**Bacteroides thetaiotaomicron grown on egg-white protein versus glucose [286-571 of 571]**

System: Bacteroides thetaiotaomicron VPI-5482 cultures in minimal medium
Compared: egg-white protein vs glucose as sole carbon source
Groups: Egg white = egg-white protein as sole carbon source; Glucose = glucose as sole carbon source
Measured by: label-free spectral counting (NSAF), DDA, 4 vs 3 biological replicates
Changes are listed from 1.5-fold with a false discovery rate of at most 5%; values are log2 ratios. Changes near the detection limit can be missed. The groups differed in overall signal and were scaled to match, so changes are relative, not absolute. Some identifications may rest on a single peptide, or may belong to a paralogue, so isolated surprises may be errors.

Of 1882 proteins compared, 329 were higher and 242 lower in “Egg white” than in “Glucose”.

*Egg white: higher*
gene	protein	log2 fold change	same direction in
BT_4494	N-acetyltransferase domain-containing protein	+1.7	4/4
BT_2278	Lipoprotein, putative	+1.7	4/4
BT_1301	ATP synthase subunit E	+1.7	4/4
BT_2135	Putative lipoprotein	+1.7	3/3
BT_4303	Glycogen debranching enzyme-related protein (4-alpha-glucanotransferase)	+1.7	4/4
BT_3688	Putative acetyltransferase	+1.7	4/4
BT_1696	Oxaloacetate decarboxylase beta chain	+1.7	4/4
BT_2430	Hexokinase type III	+1.6	4/4
BT_2253	Putative outer membrane protein TolC	+1.6	4/4
BT_3697	UDP-2,3-diacylglucosamine hydrolase	+1.6	4/4
sucC	Succinate--CoA ligase [ADP-forming] subunit beta	+1.6	4/4
BT_3348	Putative unsaturated glucuronyl hydrolase	+1.6	4/4
BT_1784	DUF4286 family protein	+1.6	4/4
BT_1872	Periplasmic beta-glucosidase	+1.6	4/4
BT_0781	DUF169 domain-containing protein	+1.6	4/4
BT_2749	Putative membrane-associated HD superfamily hydrolase	+1.6	4/4
BT_3847	Peptidyl-prolyl cis-trans isomerase	+1.6	4/4
BT_3961	DUF4302 domain-containing protein	+1.6	4/4
BT_1183	Two-component system sensor histidine kinase/response regulator, hybrid (One component system)	+1.6	4/4
tsaD	tRNA N6-adenosine threonylcarbamoyltransferase	+1.6	4/4
BT_1192	Putative xylanase	+1.6	4/4
BT_2946	Glycoside transferase family 4	+1.6	4/4
BT_1681	Putative carbonic anhydrase	+1.6	4/4
BT_0267	Two-component system sensor histidine kinase/response regulator, hybrid (One component system)	+1.6	4/4
nadK	NAD kinase	+1.6	4/4
BT_2689	Putative TetR transcriptional regulator	+1.6	4/4
rnfC	Ion-translocating oxidoreductase complex subunit C (EC 7.-.-.-) (Rnf electron transport complex subunit C)	+1.6	4/4
lpxK	Tetraacyldisaccharide 4'-kinase	+1.6	4/4
cobB	NAD-dependent protein deacylase	+1.6	4/4
BT_0083	HEPN_RiboL-PSP domain-containing protein	+1.5	4/4
BT_3904	Putative multidrug resistance protein	+1.5	4/4
BT_2564	AhpC/TSA family protein	+1.5	4/4
BT_0770	YhcH/YjgK/YiaL family protein	+1.5	4/4
BT_2826	Two-component system sensor histidine kinase/response regulator, hybrid (One component system)	+1.5	4/4
prmA	Ribosomal protein L11 methyltransferase	+1.5	4/4
BT_4755	Putative two-component system sensor histidine kinase, putative heat shock protein	+1.5	4/4
BT_4508	SEC-C motif-containing protein	+1.5	4/4
ispF	2-C-methyl-D-erythritol 2,4-cyclodiphosphate synthase	+1.5	4/4
susB	Glucan 1,4-alpha-glucosidase SusB	+1.5	4/4
BT_3465	Two-component system sensor histidine kinase/response regulator, hybrid (One-component system)	+1.5	4/4
BT_3908	AAA_5 domain-containing protein	+1.5	4/4
BT_0792	Xylulose kinase (Xylulokinase)	+1.5	4/4
BT_1642	AAA-ATPase_like domain-containing protein	+1.5	4/4
BT_4194	Putative integral membrane protein	+1.5	4/4
BT_2036	Zeta_toxin domain-containing protein	+1.4	4/4
hutU	Urocanate hydratase (Urocanase) (EC 4.2.1.49) (Imidazolonepropionate hydrolase)	+1.4	4/4
BT_0702	Chloramphenicol acetyltransferase (CAT-III)	+1.4	4/4
BT_3340	Beta-galactosidase (EC 3.2.1.23) (Lactase)	+1.4	4/4
BT_3971	Glutathione peroxidase	+1.4	4/4
BT_4361	Tetratricopeptide repeat protein	+1.4	4/4
BT_4247	SusC homolog	+1.4	4/4
BT_1770	Putative transmembrane protein	+1.4	4/4
BT_3933	Chorismate mutase/prephenate dehydratase (TyrA)	+1.4	4/4
BT_0647	Thiamine phosphate pyrophosphorylase	+1.4	4/4
murA	UDP-N-acetylglucosamine 1-carboxyvinyltransferase	+1.4	4/4
BT_0328	Porin	+1.4	4/4
BT_0928	Two-component system response regulator	+1.4	4/4
BT_4199	Putative transcriptional regulator	+1.3	4/4
BT_2170	Lipoprotein	+1.3	4/4
BT_1494	Fer4_19 domain-containing protein	+1.3	4/4
BT_0685	Putative Na+/H+ exchanger	+1.3	4/4
BT_3470	Putative dehydrogenase	+1.3	4/4
BT_0907	BatA	+1.3	4/4
BT_3905	Putative alkaline protease aprF	+1.3	4/4
BT_1433	Putative oxidoreductase	+1.3	4/4
BT_1633	Mannose-1-phosphate guanyltransferase	+1.3	4/4
BT_4445	AAA-ATPase_like domain-containing protein	+1.3	4/4
hisC	Histidinol-phosphate aminotransferase	+1.3	4/4
BT_1334	PhoH-like protein	+1.3	4/4
BT_1537	Putative NADH dehydrogenase	+1.2	4/4
BT_3246	Polysaccharide deacetylase	+1.2	4/4
BT_1236	2,3-cyclic-nucleotide 2-phosphodiesterase	+1.2	4/4
BT_2388	ATP-binding protein	+1.2	4/4
kduI1	4-deoxy-L-threo-5-hexosulose-uronate ketol-isomerase 1	+1.2	4/4
BT_1478	Histidinol-phosphatase (HolPase) (EC 3.1.3.15)	+1.2	4/4
xylA	Xylose isomerase	+1.2	4/4
BT_4553	NAD-dependent epimerase/dehydratase	+1.2	4/4
uxuA	Mannonate dehydratase	+1.2	4/4
uxaB	Altronate oxidoreductase	+1.2	4/4
BT_0981	Two-component system sensor histidine kinase/response regulator, hybrid (One component system)	+1.2	4/4
BT_0757	Beta-galactosidase	+1.2	4/4
BT_4666	Putative K+ uptake system protein	+1.2	4/4
BT_0776	DUF362 domain-containing protein	+1.2	4/4
BT_2505	GntR family transcriptional regulator	+1.1	4/4
BT_2759	DUF2795 domain-containing protein	+1.1	4/4
BT_4530	ATP-dependent DNA helicase recG	+1.1	4/4
BT_1222	6-phosphogluconate dehydrogenase, decarboxylating (EC 1.1.1.44)	+1.1	4/4
proB	Glutamate 5-kinase	+1.1	4/4
BT_3035	Carboxy-terminal processing protease	+1.1	4/4
BT_0572	Acetohydroxyacid synthase small subunit Related	+1.1	4/4
BT_2997	DUF4136 domain-containing protein	+1.1	4/4
tal	Probable transaldolase	+1.1	4/4
BT_0571	Phenylacetate-coenzyme A ligase (EC 6.2.1.30) (Phenylacetyl-CoA ligase)	+1.1	4/4
BT_1697	Pyruvate carboxylase subunit B	+1.1	4/4
BT_0701	Putative ATPase/kinase	+1.1	4/4
BT_1100	Alpha-glucan phosphorylase	+1.1	4/4
BT_1161	Aminopeptidase	+1.1	4/4
BT_0809	Putative lipoprotein	+1.1	4/4
BT_2279	Putative ribose phosphate pyrophosphokinase	+1.1	4/4
hflX	GTPase HflX (GTP-binding protein HflX)	+1.0	4/4
BT_1297	V-type ATP synthase subunit D	+1.0	4/4
gpmA1	2,3-bisphosphoglycerate-dependent phosphoglycerate mutase 1	+1.0	4/4
BT_2662	Alpha-galactosidase (EC 3.2.1.22) (Melibiase)	+1.0	4/4
BT_1144	DUF3298 domain-containing protein	+1.0	4/4
dnaG	DNA primase (EC 2.7.7.101)	+1.0	4/4
BT_2540	Two-component system sensor histidine kinase	+1.0	4/4
BT_4375	Transcriptional regulator	+1.0	4/4
BT_4300	Transcription regulator, CRP family	+1.0	4/4
uxaC	Uronate isomerase	+1.0	4/4
BT_0242	Putative polysaccharide deacetylase	+1.0	4/4
BT_3460	dGTP triphosphohydrolase	+1.0	4/4
BT_4048	DUF1573 domain-containing protein	+1.0	4/4
BT_4536	DUF5655 domain-containing protein	+1.0	4/4
hisG	ATP phosphoribosyltransferase	+0.9	4/4
BT_1333	Putative dihydropyrimidine dehydrogenase	+0.9	4/4
BT_4254	Putative TPR domain protein	+0.9	4/4
BT_0555	Amidophosphoribosyltransferase	+0.9	4/4
BT_0489	Putative gluconate aldolase	+0.9	4/4
BT_3637	AAA-ATPase_like domain-containing protein	+0.9	4/4
BT_2071	Isocitrate dehydrogenase	+0.9	4/4
BT_4350	Tetrapyrrole methylase family protein/MazG family	+0.9	4/4
BT_0316	Putative hemin receptor	+0.9	4/4
rsfS	Ribosomal silencing factor RsfS	+0.8	4/4
BT_3490	Putative ATPase	+0.8	4/4
BT_0258	Putative glucosamine-6-phosphate deaminase-like protein BT_0258	+0.8	4/4
BT_4649	DUF4890 domain-containing protein	+0.8	4/4
BT_2924	Acetyl-CoA synthetase	+0.8	4/4
BT_3551	Putative zinc protease	+0.8	4/4
BT_1016	Conserved protein with a conserved patatin-like phospholipase domain	+0.8	4/4
BT_0374	AAA-ATPase_like domain-containing protein	+0.8	4/4
BT_1575	Putative dehydrogenase	+0.8	4/4
BT_1370	NAD dependent nucleotide-diphosphate-sugar epimerase	+0.7	4/4
BT_2830	DNA-binding protein HU-beta	+0.7	4/4
BT_2093	Putative cytidylate kinase	+0.7	4/4
BT_1555	2-nitropropane dioxygenase-like dioxygenase	+0.7	4/4
era	GTPase Era	+0.6	4/4
BT_1058	Two-component system sensor histidine kinase	+0.6	4/4
atpD	ATP synthase subunit beta	+0.6	4/4

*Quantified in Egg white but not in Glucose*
gene name	name	replicates detected
BT_0441	Putative chitobiase	4/4

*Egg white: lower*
gene	description	log2 fold change	same direction in
pyrH	Uridylate kinase	-1.2	4/4
nqrC	Na(+)-translocating NADH-quinone reductase subunit C	-1.2	4/4
groES	Co-chaperonin GroES	-1.2	4/4
rpmB	Large ribosomal subunit protein bL28	-1.2	4/4
BT_0334	Tetratricopeptide repeat protein	-1.2	4/4
BT_1685	Lactoylglutathione lyase and related protein	-1.2	4/4
BT_3802	Peptidyl-prolyl cis-trans isomerase (PPIase) (EC 5.2.1.8)	-1.2	4/4
BT_3742	DUF5018 domain-containing protein	-1.2	4/4
BT_3263	deoxyribose-phosphate aldolase (EC 4.1.2.4) (2-deoxy-D-ribose 5-phosphate aldolase)	-1.2	4/4
guaB	Inosine-5'-monophosphate dehydrogenase (IMP dehydrogenase) (IMPD) (IMPDH) (EC 1.1.1.205)	-1.2	4/4
BT_2207	tRNA threonylcarbamoyladenosine biosynthesis protein TsaE (t(6)A37 threonylcarbamoyladenosine biosynthesis protein TsaE)	-1.2	4/4
rplS	Large ribosomal subunit protein bL19	-1.2	4/4
rplC	Large ribosomal subunit protein uL3	-1.2	4/4
rpmH	Large ribosomal subunit protein bL34	-1.2	4/4
gpmI	2,3-bisphosphoglycerate-independent phosphoglycerate mutase	-1.1	4/4
rplU	Large ribosomal subunit protein bL21	-1.1	4/4
BT_0905	Tetratricopeptide repeat protein	-1.1	4/4
BT_4614	META domain-containing protein	-1.1	4/4
acpP	Acyl carrier protein	-1.1	4/4
rpsN	Small ribosomal subunit protein uS14	-1.1	4/4
BT_0883	zf-RING_7 domain-containing protein	-1.1	4/4
BT_0807	DnaK suppressor protein, putative	-1.1	4/4
BT_3193	Putative coenzyme A transferase	-1.1	4/4
BT_1923	O-acetylhomoserine (Thiol)-lyase	-1.1	4/4
BT_1365	DUF3127 domain-containing protein	-1.1	4/4
rplB	Large ribosomal subunit protein uL2	-1.1	4/4
BT_2687	Cation efflux system protein	-1.1	4/4
BT_3054	Succinate dehydrogenase flavoprotein subunit	-1.1	4/4
BT_1152	D-3-phosphoglycerate dehydrogenase	-1.1	4/4
rpsQ1	Small ribosomal subunit protein uS17A	-1.1	4/4
BT_1763	SusC homolog	-1.1	4/4
BT_3560	TonB-dependent receptor	-1.1	4/4
leuC	3-isopropylmalate dehydratase large subunit	-1.1	4/4
BT_0216	Putative rubrerythrin	-1.1	4/4
ychF	Ribosome-binding ATPase YchF	-1.0	4/4
BT_3999	Membrane-bound lytic murein transglycosylase D presursor	-1.0	4/4
rbfA	Ribosome-binding factor A	-1.0	4/4
BT_1456	Thioredoxin (TRX)	-1.0	4/4
lowQ_bin.43_Cage2_BGKAALBD_00247		-1.0	4/4
BT_0418	Outer membrane porin F	-1.0	4/4
BT_2402	Phosphoglycerate mutase	-1.0	4/4
rimP	Ribosome maturation factor RimP	-1.0	4/4
BT_0128	Lipoprotein	-1.0	4/4
mraY	Phospho-N-acetylmuramoyl-pentapeptide-transferase	-1.0	4/4
BT_3760	argininosuccinate synthase (EC 6.3.4.5) (Citrulline--aspartate ligase)	-1.0	4/4
secD	Multifunctional fusion protein	-1.0	4/4
BT_3823	Putative bacterioferritin-related protein	-1.0	4/4
BT_3872	Pseudouridine synthase (EC 5.4.99.-)	-1.0	4/4
BT_2257	Lipoprotein, putative	-1.0	4/4
BT_2542	Putative haloacid dehalogenase-like hydrolase	-1.0	4/4
rpmI	Large ribosomal subunit protein bL35	-1.0	4/4
panD	Aspartate 1-decarboxylase	-1.0	4/4
BT_1914	Thioredoxin	-0.9	4/4
rplX	Large ribosomal subunit protein uL24	-0.9	4/4
amb_Cage1_bin.62_01037		-0.9	4/4
BT_4211	phosphoribosylformylglycinamidine cyclo-ligase (EC 6.3.3.1) (AIR synthase) (Phosphoribosyl-aminoimidazole synthetase)	-0.9	4/4
BT_2978	Transcriptional regulator	-0.9	4/4
rpsU	30S ribosomal protein S21	-0.9	4/4
purA	Adenylosuccinate synthetase	-0.9	4/4
BT_2229	Thioredoxin	-0.9	4/4
BT_3866	carbamoyl-phosphate synthase (glutamine-hydrolyzing) (EC 6.3.5.5) (Carbamoyl-phosphate synthetase ammonia chain)	-0.9	4/4
BT_4312	serine--tRNA ligase (EC 6.1.1.11) (Seryl-tRNA synthetase)	-0.9	4/4
lpxC/fabZ	Bifunctional enzyme LpxC/FabZ	-0.9	4/4
BT_3338	AcrB/AcrD family multidrug resistance protein	-0.9	4/4
pheS	Phenylalanine--tRNA ligase alpha subunit	-0.9	4/4
glyQS	Glycine--tRNA ligase (EC 6.1.1.14) (Glycyl-tRNA synthetase) (GlyRS)	-0.9	4/4
BT_2077	Acetolactate synthase (EC 2.2.1.6)	-0.9	4/4
BT_3936	prephenate dehydratase (EC 4.2.1.51)	-0.9	4/4
BT_3745	PCMD domain-containing protein	-0.9	4/4
BT_4586	Histidine triad (HIT) protein	-0.9	4/4
BT_0569	Putative acylhydrolase	-0.9	4/4
BT_2817	Putative TonB-dependent receptor	-0.9	4/4
infB	Translation initiation factor IF-2	-0.9	4/4
BT_0748	ribose-phosphate diphosphokinase (EC 2.7.6.1) (Phosphoribosyl pyrophosphate synthase)	-0.9	4/4
rpsE	Small ribosomal subunit protein uS5	-0.9	4/4
BT_0885	Putative cation efflux pump	-0.8	4/4
pnp	Polyribonucleotide nucleotidyltransferase	-0.8	4/4
BT_1937	OMP_b-brl_3 domain-containing protein	-0.8	4/4
ahcY	Adenosylhomocysteinase	-0.8	4/4
nqrA	Na(+)-translocating NADH-quinone reductase subunit A	-0.8	4/4
lowQ_bin.43_Cage2_BGKAALBD_00540		-0.8	4/4
rpoC	DNA-directed RNA polymerase subunit beta'	-0.8	4/4
proS	Proline--tRNA ligase	-0.8	4/4
BT_1680	Putative NADH dehydrogenase/NAD(P)H nitroreductase	-0.8	4/4
rpmC	Large ribosomal subunit protein uL29	-0.8	4/4
BT_4310	NADPH-dependent glutamate synthase small chain	-0.8	4/4
lysA	Diaminopimelate decarboxylase	-0.8	4/4
BT_0766	TPR_REGION domain-containing protein	-0.8	4/4
BT_3841	FKBP-type peptidyl-prolyl cis-transisomerase (Trigger factor)	-0.8	4/4
BT_4500	Fimbrillin family protein	-0.8	4/4
BT_1194	Outer membrane protein, OmpA family	-0.8	4/4
tpiA	Triosephosphate isomerase	-0.8	4/4
BT_1104	Small heat shock protein	-0.8	4/4
rpsO	Small ribosomal subunit protein uS15	-0.8	4/4
rpsM	Small ribosomal subunit protein uS13	-0.8	4/4
serC	Phosphoserine aminotransferase	-0.8	4/4
ilvD	Dihydroxy-acid dehydratase	-0.8	4/4
BT_1480	DUF3805 domain-containing protein	-0.8	4/4
grpE	Protein GrpE	-0.8	4/4
fusA	Elongation factor G	-0.8	4/4
BT_1439	SusD homolog	-0.8	4/4
BT_3406	ABC transporter permease	-0.8	4/4
BT_3743	DUF5018 domain-containing protein	-0.8	4/4
BT_1979	Meso-diaminopimelate D-dehydrogenase (DAPDH) (Meso-DAP dehydrogenase) (EC 1.4.1.16)	-0.8	4/4
BT_2256	Fumarate hydratase class I (EC 4.2.1.2)	-0.8	4/4
BT_0261	Relaxosome protein TraM	-0.8	4/4
der	GTPase Der	-0.8	4/4
fabH2	Beta-ketoacyl-[acyl-carrier-protein] synthase III 2	-0.8	4/4
BT_1292	Thiol:disulfide interchange protein	-0.8	4/4
BT_2079	Peptidyl-prolyl cis-trans isomerase (EC 5.2.1.8)	-0.7	4/4
pfkA2	ATP-dependent 6-phosphofructokinase 2	-0.7	4/4
BT_4371	Peptidyl-prolyl cis-trans isomerase	-0.7	4/4
BT_1331	DUF4494 domain-containing protein	-0.7	4/4
dnaK	Chaperone protein DnaK	-0.7	4/4
BT_2076	Acetolactate synthase small subunit (AHAS) (ALS) (EC 2.2.1.6) (Acetohydroxy-acid synthase small subunit)	-0.7	4/4
BT_1789	Aminopeptidase	-0.7	4/4
BT_2272	Chromosome partition protein Smc	-0.7	4/4
gyrB	DNA gyrase subunit B (EC 5.6.2.2)	-0.7	4/4
rplD	Large ribosomal subunit protein uL4	-0.7	4/4
BT_2156	Putative sugar phosphate isomerase/epimerase	-0.7	4/4
BT_2841	Pyruvate kinase (EC 2.7.1.40)	-0.7	4/4
clpB	Chaperone protein ClpB	-0.7	4/4
lysS	Lysine--tRNA ligase	-0.7	4/4
rpoB	DNA-directed RNA polymerase subunit beta	-0.7	4/4
BT_2074	Acetohydroxy-acid isomeroreductase	-0.7	4/4
trpC	Indole-3-glycerol phosphate synthase	-0.7	4/4
nagB	Glucosamine-6-phosphate deaminase	-0.7	4/4
adk	Adenylate kinase	-0.7	4/4
menB	1,4-dihydroxy-2-naphthoyl-CoA synthase (DHNA-CoA synthase) (EC 4.1.3.36)	-0.7	4/4
msrA	Multifunctional fusion protein	-0.7	4/4
BT_1207	Glycerate dehydrogenase (NADH-dependent)	-0.7	4/4
nadA	Quinolinate synthase (EC 2.5.1.72)	-0.7	4/4
efp	Elongation factor P	-0.6	4/4
rplW	50S ribosomal protein L23	-0.6	4/4
rplM	50S ribosomal protein L13	-0.6	4/4
BT_4699	Putative hydrolase, haloacid dehalogenase-like hydrolase	-0.6	4/4
AB6-1_Cage3_bin.98_01002		-0.6	4/4
atpA	ATP synthase subunit alpha	-0.6	4/4
BT_1804	Electron transfer flavoprotein beta-subunit	-0.6	4/4
BT_2035	Putative ABC transporter ATP-binding protein	-0.6	4/4
BT_1579	DUF4468 domain-containing protein	-0.6	4/4
BT_3981	Type II secretion system (T2SS), protein M	-0.6	4/4
BT_3950	Phosphoglucomutase/phosphomannomutase	-0.6	4/4
BT_3864	tryptophan--tRNA ligase (EC 6.1.1.2)	-0.6	4/4
BT_1312	Serine protease	-0.6	4/4
BT_2755	Aspartate ammonia-lyase	-0.6	4/4
pgk	Phosphoglycerate kinase	-0.6	4/4